**Homo sapiens PDIA5, Protein disulfide-isomerase A5 (entries 1 to 278 of 834)**

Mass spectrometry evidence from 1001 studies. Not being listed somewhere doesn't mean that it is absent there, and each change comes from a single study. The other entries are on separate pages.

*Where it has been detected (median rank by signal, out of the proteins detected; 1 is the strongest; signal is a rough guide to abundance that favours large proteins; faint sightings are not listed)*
stem cell-derived cardiomyocyte aggregates: rank 140 of 4000 (1 study)
bone marrow-derived mesenchymal stromal cells: rank 69 of 650 (1 study)
chorionic villi: rank 99 of 1100 (2 studies, 76 to 120)
choroid plexus organoids: rank 330 of 6300 (1 study)
induced hepatocytes: rank 330 of 5900 (1 study)
valve interstitial cells: rank 450 of 7600 (1 study)
blood outgrowth endothelial cells: rank 490 of 8300 (1 study)
placenta barrier model: rank 480 of 7000 (1 study)
platelets: rank 330 of 3100 (7 studies, 200 to 990)
lentoid bodies: rank 560 of 8700 (1 study)
fibroblasts (Homo sapiens with Human betaherpesvirus 5): rank 510 of 6900 (1 study)
liver endothelial cells: rank 600 of 8400 (1 study)
myospheres: rank 320 of 2500 (1 study)
Huh7 cells (Homo sapiens with MERS coronavirus): rank 550 of 6900 (1 study)
internal thoracic artery endothelial cells: rank 370 of 3000 (1 study)
K029A cells: rank 570 of 6600 (1 study)
cartilage chondrocytes: rank 390 of 3100 (1 study)
iPSC-derived astrocytes (Homo sapiens with JC polyomavirus): rank 610 of 7600 (1 study)
astrocytes: rank 530 of 5600 (1 study)
blood platelets: rank 380 of 2600 (4 studies, 190 to 520)
astrocytes (Homo sapiens with Human immunodeficiency virus 1 with Severe acute respiratory syndrome coronavirus 2): rank 570 of 5600 (1 study)
1411H cells: rank 350 of 2100 (1 study)
3D bone model: rank 450 of 3300 (1 study)
hepatocytes: rank 470 of 3500 (7 studies, 430 to 830)
cardiac endothelial cells: rank 730 of 8400 (1 study)
lung endothelial cells: rank 740 of 8500 (1 study)
coronary artery smooth muscle cells: rank 490 of 3600 (2 studies, 420 to 560)
SaOS-2 cells: rank 600 of 5400 (2 studies, 460 to 740)
astrocytes (Homo sapiens with Severe acute respiratory syndrome coronavirus 2): rank 630 of 5600 (1 study)
LP-1 cells: rank 770 of 8100 (1 study)
SU.86.86 cells: rank 760 of 7900 (1 study)
hepatic stellate cells: rank 690 of 6400 (1 study)
primary hepatocytes: rank 620 of 4900 (3 studies, 420 to 830)
kidney endothelial cells: rank 820 of 8500 (1 study)
H226 cells: rank 510 of 3100 (1 study)
pericytes: rank 730 of 6500 (1 study)
liver sinusoidal endothelial cells: rank 760 of 6800 (1 study)
osteoblasts: rank 800 of 7100 (1 study)
endothelial cells: rank 620 of 4300 (1 study)
bone marrow plasma cells: rank 670 of 4900 (2 studies, 610 to 730)
cultured adipocytes: rank 740 of 6000 (1 study)
dermal fibroblasts: rank 720 of 5300 (10 studies, middle half 500 to 1100)
endothelial colony forming cells: rank 920 of 8300 (1 study)
Huh7 cells (Homo sapiens with SARS coronavirus): rank 820 of 6500 (1 study)
liver spheroids: rank 620 of 3700 (2 studies, 580 to 660)
aortic smooth muscle cells: rank 740 of 5300 (1 study)
cytotrophoblast progenitor cells: rank 560 of 2900 (1 study)
Tig120 fibroblasts: rank 610 of 3500 (1 study)
synovial membrane: rank 860 of 7000 (1 study)
KMS-34 cells: rank 710 of 4700 (1 study)
KYSE-270 cells: rank 950 of 8300 (1 study)
prostate tumor orthograft (Homo sapiens with Mus musculus): rank 570 of 3000 (1 study)
N/TERT-1 keratinocytes: rank 870 of 6900 (1 study)
liver: rank 720 of 4700 (21 studies, middle half 550 to 890)
placenta: rank 500 of 2100 (2 studies, 220 to 770)
trophectoderm stem cells: rank 610 of 3000 (1 study)
dermal lymphatic endothelial cells: rank 760 of 4600 (1 study)
ME-1 cells: rank 850 of 5800 (1 study)
SW1463 cells: rank 1000 of 8600 (1 study)
articular chondrocytes: rank 960 of 7200 (1 study)
metastatic pancreatic ductal adenocarcinoma tumor: rank 950 of 7000 (1 study)
mesangial cells: rank 940 of 6800 (1 study)
thrombus: rank 400 of 1200 (1 study)
mesenchymal stem cells: rank 800 of 4800 (4 studies, 610 to 930)
proximal tubular epithelial cells: rank 930 of 6400 (1 study)
EA.hy926 cells: rank 1000 of 7900 (2 studies, 720 to 1400)
brain endothelial cells: rank 1100 of 8500 (1 study)
LS180 cells: rank 1300 of 11000 (1 study)
DKFZ-BT66 cells: rank 910 of 5700 (1 study)
pericytes (Homo sapiens with Severe acute respiratory syndrome coronavirus 2): rank 980 of 6500 (1 study)
pericytes (Homo sapiens with Human immunodeficiency virus 1 with Severe acute respiratory syndrome coronavirus 2): rank 980 of 6500 (1 study)
Hs 578T cells: rank 910 of 5600 (2 studies, 790 to 1000)
bone marrow stromal cells: rank 650 of 2800 (2 studies, 500 to 800)
HK-2 cells (Homo sapiens with Severe acute respiratory syndrome coronavirus 2): rank 810 of 4300 (1 study)
temporal artery: rank 800 of 4200 (1 study)
bone marrow mesenchymal stromal cells: rank 850 of 4800 (2 studies, 670 to 1000)
lung microvascular endothelial cells: rank 830 of 4600 (1 study)
iPSC-derived astrocytes: rank 1000 of 6800 (4 studies, 910 to 1600)
HUVEC: rank 970 of 6000 (7 studies, 850 to 1500)
BT-549 cells: rank 960 of 5900 (4 studies, 320 to 1300)
kidney tubular epithelial cells: rank 1200 of 9200 (1 study)
HepAD38 cells: rank 840 of 4400 (1 study)
myoblasts (Homo sapiens with Zika virus): rank 730 of 3300 (1 study)
LNCaP AI cells: rank 1000 of 6700 (1 study)
testicular peritubular cells: rank 650 of 2600 (2 studies, 430 to 860)
myoblasts: rank 750 of 3400 (1 study)
iPSC-derived cardioids: rank 880 of 4600 (1 study)
iPSC-derived endothelial cells: rank 1100 of 6700 (1 study)
D283 Med cells: rank 1300 of 9600 (1 study)
HBLAK cells: rank 640 of 2400 (1 study)
SK-MEL-28 cells: rank 1100 of 7000 (2 studies, 770 to 1500)
skin fibroblasts: rank 860 of 4100 (9 studies, middle half 690 to 1100)
iPSC-derived retinal pigment epithelium: rank 1200 of 7600 (1 study)
MCF7-TR cells: rank 760 of 3100 (1 study)
coronary artery endothelial cells: rank 850 of 3900 (4 studies, 480 to 1200)
Huh7 cells (Homo sapiens with Severe acute respiratory syndrome coronavirus 2): rank 1100 of 5900 (2 studies, 590 to 1500)
testis: rank 860 of 3900 (2 studies, 560 to 1200)
ARPE-19 cells: rank 1100 of 6600 (2 studies, 860 to 1400)
HFFF2 cells: rank 1100 of 6700 (1 study)
occipital artery: rank 900 of 4200 (1 study)
exocrine pancreas: rank 1100 of 5800 (2 studies, 610 to 1500)
hepatocyte spheroids: rank 800 of 3200 (3 studies, 710 to 1000)
aortic endothelial cells: rank 1100 of 6100 (2 studies)
MRC-5 cells: rank 1100 of 5900 (1 study)
pancreatic duct-like organoids: rank 1000 of 5200 (2 studies, 990 to 1000)
HFF-1 cells (Homo sapiens with Human betaherpesvirus 5): rank 1000 of 5100 (1 study)
bile duct: rank 980 of 4600 (1 study)
vertebra bone marrow: rank 1100 of 5400 (1 study)
brain microvascular endothelial cells: rank 1000 of 4900 (5 studies, 820 to 1200)
induced neurons: rank 1300 of 7600 (3 studies, 1000 to 3600)
RPMI-8226 cells: rank 1200 of 6200 (2 studies, 760 to 1600)
pleura: rank 1100 of 5500 (1 study)
granulosa cells: rank 950 of 4000 (4 studies, 630 to 1000)
fibroblasts (Homo sapiens with Murine respirovirus): rank 1300 of 7300 (1 study)
cardiac fibroblasts: rank 870 of 3200 (2 studies, 780 to 970)
MRC-5 cells (Homo sapiens with Simian adenovirus Y25 with Severe acute respiratory syndrome coronavirus 2): rank 1200 of 5900 (1 study)
WI-38 cells: rank 780 of 2500 (1 study)
A431 cells: rank 1200 of 6200 (4 studies, 1100 to 1600)
midbrain organoids: rank 1200 of 6300 (1 study)
A-498 cells: rank 1400 of 7400 (1 study)
U251 cells: rank 1200 of 5400 (3 studies, 1100 to 2300)
cholangiocytes: rank 1400 of 7500 (1 study)
synovial fibroblasts: rank 1000 of 4100 (2 studies, 530 to 1500)
NCH82 cells: rank 810 of 2600 (1 study)
ovarian tumor: rank 1400 of 7300 (3 studies, 780 to 1900)
cancer-associated fibroblasts: rank 1300 of 6700 (2 studies, 1200 to 1500)
pelvis bone marrow: rank 1200 of 5500 (1 study)
OPM-2 cells: rank 1500 of 8100 (1 study)
MEL202 R625G-DEG cells: rank 1400 of 7900 (1 study)
WM239A cells: rank 1400 of 7200 (1 study)
prostate: rank 1100 of 4700 (2 studies, 520 to 1700)
dermal microvascular endothelial cells: rank 1300 of 6700 (2 studies, 980 to 1700)
Huh7 cells: rank 1400 of 7300 (10 studies, middle half 1200 to 1700)
enteroids: rank 1300 of 6300 (1 study)
fibroblasts: rank 1300 of 5700 (6 studies, 630 to 1500)
pancreatic tumor: rank 1200 of 5100 (4 studies, 950 to 1500)
prostate cancer cells: rank 1400 of 7100 (3 studies, 630 to 2400)
transplanted colon organoids: rank 1100 of 4700 (1 study)
pancreatic stroma: rank 750 of 2000 (1 study)
lung adenocarcinoma cells: rank 1400 of 7100 (2 studies, 830 to 2000)
placental villi (Homo sapiens with Zika virus): rank 960 of 3200 (1 study)
HepG2 cells: rank 1300 of 5800 (21 studies, middle half 770 to 1500)
retinal pigment epithelium: rank 1400 of 7100 (1 study)
MCF7 and T47D cells: rank 1500 of 7400 (1 study)
HPNE cells: rank 1200 of 4900 (1 study)
RC-K8 cells: rank 1500 of 7800 (1 study)
HCA2 fibroblasts: rank 760 of 2000 (1 study)
Ewing sarcoma cells: rank 1500 of 7300 (1 study)
decidua: rank 750 of 1900 (1 study)
OVCAR-3 cells: rank 1600 of 8700 (2 studies, 1100 to 2100)
placental villi: rank 980 of 3200 (1 study)
pancreatic stellate cells: rank 560 of 1000 (1 study)
HFFF-TERT fibroblasts (Homo sapiens with Human betaherpesvirus 5): rank 1400 of 7000 (2 studies, 1400 to 1500)
cortical organoids: rank 1200 of 4900 (2 studies, 860 to 1600)
umbilical vein endothelial cells: rank 1300 of 5400 (5 studies, 760 to 2300)
liver metastasis: rank 1500 of 7000 (1 study)
Hep3B2.1-7 cells: rank 1400 of 6600 (1 study)
esophagus: rank 1300 of 5900 (2 studies, 1300 to 1400)
nasal mucosa: rank 1100 of 4000 (1 study)
bronchial epithelial cells: rank 1300 of 5500 (1 study)
tumor pericytes: rank 1300 of 5600 (1 study)
HFFF-TERT fibroblasts (Homo sapiens with human cytomegalovirus): rank 1300 of 5800 (1 study)
KM12SM cells: rank 1400 of 6700 (1 study)
ovarian carcinoma: rank 1200 of 4400 (1 study)
bone marrow mesenchymal stem cells: rank 1300 of 5500 (2 studies, 1100 to 1600)
NCI-H660 cells: rank 1800 of 9500 (1 study)
ECRF24 cells: rank 1000 of 3300 (1 study)
451Lu cells: rank 1100 of 4000 (1 study)
HFF-1 cells: rank 1300 of 5400 (3 studies, 1200 to 1500)
low-grade serous ovarian carcinoma cell lines: rank 1400 of 5500 (1 study)
iPSC-derived skeletal muscle cells: rank 620 of 1200 (1 study)
VCaP cells: rank 1500 of 6300 (2 studies, 730 to 2200)
OV231 cells: rank 1600 of 7200 (1 study)
skeletal muscle myotubes: rank 1100 of 3400 (2 studies, 900 to 1300)
prostate cancer organoids: rank 1600 of 7100 (1 study)
bronchial epithelial cells (Homo sapiens with Severe acute respiratory syndrome-related coronavirus): rank 1400 of 5400 (1 study)
HFFF-TERT fibroblasts: rank 1600 of 6900 (2 studies)
cultured cancer cells: rank 1700 of 8300 (1 study)
HFFF2 cells (Homo sapiens with Human betaherpesvirus 5): rank 1600 of 6800 (1 study)
adrenal gland: rank 1500 of 6300 (3 studies, 1200 to 1900)
AML blasts: rank 1400 of 5800 (2 studies, 1000 to 1900)
HFFF-TERT fibroblasts (Homo sapiens with Vaccinia virus): rank 1600 of 6900 (2 studies, 1500 to 1600)
MD55A3 cells: rank 1700 of 7700 (1 study)
T-ALL cells: rank 1600 of 7500 (1 study)
COR-L24 cells: rank 1800 of 8500 (1 study)
UPMM2 cells: rank 1000 of 3000 (1 study)
limbal epithelial stem cells: rank 1200 of 4100 (1 study)
SET-2 cells: rank 1500 of 5900 (1 study)
bronchial epithelial cells (Homo sapiens with Severe acute respiratory syndrome coronavirus 2): rank 1400 of 5400 (1 study)
endometrial stromal cells: rank 690 of 1300 (1 study)
blood serum: rank 710 of 1300 (1 study)
pancreas: rank 1200 of 3600 (6 studies, 640 to 1800)
HPAF-II cells: rank 1400 of 4900 (1 study)
JJN-3 cells: rank 1800 of 8400 (1 study)
HT-1080 cells: rank 1600 of 6600 (4 studies, 1400 to 2500)
fibroblasts (Homo sapiens with human cytomegalovirus): rank 1600 of 6600 (1 study)
Caco-2 cells: rank 1400 of 4900 (6 studies, 1100 to 3400)
articular cartilage: rank 1200 of 3800 (2 studies, 420 to 2100)
cancer cell lines: rank 1700 of 6900 (2 studies, 1100 to 2200)
KURAMOCHI cells: rank 1400 of 5100 (1 study)
NCI-H1568 cells: rank 1700 of 7200 (1 study)
MIA PaCa-2 cells: rank 1600 of 6100 (9 studies, middle half 1300 to 1700)
trophoblast stem cells: rank 1500 of 5200 (2 studies, 920 to 2000)
Caco-2 cells (Homo sapiens with Severe acute respiratory syndrome coronavirus 2): rank 1400 of 5100 (4 studies, 1300 to 1700)
meibomian gland carcinoma cells: rank 1300 of 3800 (1 study)
colon mucosa: rank 1200 of 3700 (4 studies, 800 to 1400)
fibroblastic foci: rank 1100 of 2700 (1 study)
pancreatic tumor stroma: rank 900 of 1900 (1 study)
bladder cancer cell lines: rank 1400 of 4900 (1 study)
QH cells: rank 1200 of 3500 (1 study)
H441 cells: rank 1800 of 7600 (3 studies, 1500 to 2200)
2-cell embryo: rank 1600 of 6100 (1 study)
Calu-3 cells: rank 1800 of 7400 (2 studies, 1300 to 2300)
thyroid gland: rank 1300 of 4100 (2 studies, 1200 to 1500)
LNCaP cells: rank 1500 of 5000 (8 studies, middle half 1100 to 1700)
MM.1S cells: rank 1600 of 5600 (8 studies, middle half 1500 to 1800)
PC-3 cells: rank 1700 of 6400 (9 studies, middle half 1400 to 1700)
DAOY cells: rank 1800 of 7000 (1 study)
colorectal tumor: rank 1500 of 5100 (4 studies, 1200 to 2800)
lung: rank 1400 of 4700 (7 studies, 1200 to 1600)
renal proximal tubular epithelial cells (Homo sapiens with BK polyomavirus): rank 1800 of 7500 (1 study)
peripheral blood leukemia cells: rank 1600 of 5600 (3 studies, 1400 to 1900)
intestinal organoid monolayers (Homo sapiens with microbial community): rank 1700 of 6300 (1 study)
MFM223 and MDA-MB-231 cells: rank 1800 of 6900 (1 study)
renal proximal tubular epithelial cells: rank 1800 of 7500 (1 study)
vertebra: rank 1600 of 5700 (1 study)
adipose-derived stem cells: rank 1200 of 3100 (1 study)
cerebral organoids: rank 1600 of 5700 (8 studies, middle half 830 to 2400)
urothelial cells (Homo sapiens with BK polyomavirus): rank 1900 of 7500 (1 study)
intestinal epithelial cell monolayers: rank 1600 of 5500 (1 study)
gingival fibroblasts (Homo sapiens with Human alphaherpesvirus 1): rank 1600 of 5200 (1 study)
N/TERT keratinocytes: rank 1500 of 4700 (1 study)
peripheral blood mononuclear cells: rank 1700 of 6300 (3 studies, 1400 to 2100)
podocytes: rank 1100 of 2700 (2 studies, 840 to 1400)
DKFZ-BT40 cells: rank 1600 of 5600 (1 study)
SW1710 cells: rank 1100 of 2500 (1 study)
C3A cells: rank 1300 of 3400 (1 study)
KM12C cells: rank 1800 of 6800 (1 study)
bone marrow mesenchymal progenitor cells: rank 1300 of 3500 (1 study)
colon: rank 1400 of 4400 (7 studies, 800 to 1900)
skull bone marrow: rank 1400 of 4300 (1 study)
NB4 cells: rank 1700 of 6000 (1 study)
urothelial cells: rank 1900 of 7500 (1 study)
lung tumor: rank 1500 of 4700 (5 studies, 680 to 2400)
colon goblet cells: rank 1800 of 6800 (1 study)
Kasumi-1 cells: rank 1500 of 4500 (3 studies, 1100 to 2300)
hTERT-BJ-5ta fibroblasts: rank 1100 of 2300 (1 study)
iPSC-derived cardiac cells: rank 1900 of 6800 (1 study)
RH36 cells: rank 1500 of 4300 (1 study)
SKOV3-IP1 cells: rank 1800 of 6300 (1 study)
PLB-985 cells: rank 1700 of 5900 (1 study)
pelvis: rank 1700 of 5400 (1 study)
SCaBER cells: rank 1700 of 5400 (1 study)
gastric cancer cell lines: rank 2000 of 7500 (1 study)
breast: rank 1700 of 5900 (3 studies, 1500 to 3000)
AML cells: rank 1700 of 5800 (4 studies, 1500 to 2200)
TT cells: rank 2100 of 8100 (1 study)
SK-BR-3 cells: rank 1700 of 5600 (1 study)
OCI-AML2 cells: rank 1700 of 5200 (2 studies, 1300 to 2000)
JHOC-5 cells: rank 1900 of 6900 (2 studies, 1800 to 2000)
cervical squamous cell carcinoma cells: rank 1800 of 6300 (1 study)
A431/CCKBR cells: rank 1400 of 3500 (1 study)
brown adipocytes: rank 1300 of 3100 (1 study)
Calu-3 cells (Homo sapiens with Severe acute respiratory syndrome coronavirus 2): rank 2000 of 7400 (3 studies, 1500 to 2300)
SW1990 cells: rank 1900 of 7000 (1 study)
craniopharyngioma: rank 1400 of 3600 (1 study)
MCF10A cells: rank 1900 of 6800 (6 studies, 780 to 2500)
oocytes: rank 1000 of 1900 (1 study)
OVSAHO cells: rank 1700 of 5000 (1 study)
low-grade serous ovarian cancer cells: rank 1400 of 3400 (1 study)
SK-N-BE(2) cells: rank 1900 of 6800 (2 studies, 1500 to 2400)
leukemic stem/progenitor cells: rank 2100 of 7800 (1 study)
mobilized peripheral blood CD34+ cells: rank 2200 of 8300 (1 study)
MCF-7 cells: rank 1900 of 6400 (15 studies, middle half 1600 to 2300)
CD34+ bone marrow cells: rank 1500 of 4100 (1 study)
skin tumor: rank 1900 of 6500 (1 study)
BT-474 cells: rank 1800 of 5800 (4 studies, 1200 to 2800)
MV4-11 cells: rank 1900 of 6300 (6 studies, 1500 to 3200)